Danio rerio Pyruvate kinase (pklr)

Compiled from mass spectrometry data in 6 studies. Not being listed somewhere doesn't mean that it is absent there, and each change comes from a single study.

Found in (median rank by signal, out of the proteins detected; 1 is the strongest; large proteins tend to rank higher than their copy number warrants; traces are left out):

liver | no. 48 of 3000 (2 studies, 47 to 48)
sperm | no. 1200 of 4700 (1 study)
testis | no. 600 of 1100 (1 study)
larva | no. 1700 of 6000 (1 study)
gastrointestinal tract | no. 1000 of 1700 (1 study)
larval trunk | no. 3600 of 5700 (1 study)

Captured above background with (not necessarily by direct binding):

BONCAT (DBCO-agarose click) pull-downs from whole zebrafish larvae | AHA-labeled (4 mM, 48 h) vs unlabeled control | 11× (n=3)